ERC1 (ELKS/RAB6-interacting/CAST family member 1), Equus caballus

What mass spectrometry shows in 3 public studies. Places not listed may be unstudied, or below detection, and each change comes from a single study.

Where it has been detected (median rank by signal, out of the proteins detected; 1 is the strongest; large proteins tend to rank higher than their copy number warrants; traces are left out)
  myofibroblasts | no. 1200 of 3200 (1 study)
  superficial digital flexor tendon | no. 1900 of 4600 (1 study)
  left ventricle | no. 2000 of 4500 (1 study)
  right ventricle | no. 2100 of 4600 (1 study)
  right atrium | no. 2200 of 4800 (1 study)
  common digital extensor tendon | no. 2000 of 3800 (1 study)
  left atrium | no. 2300 of 4500 (1 study)
  deep digital flexor tendon | no. 2100 of 3900 (1 study)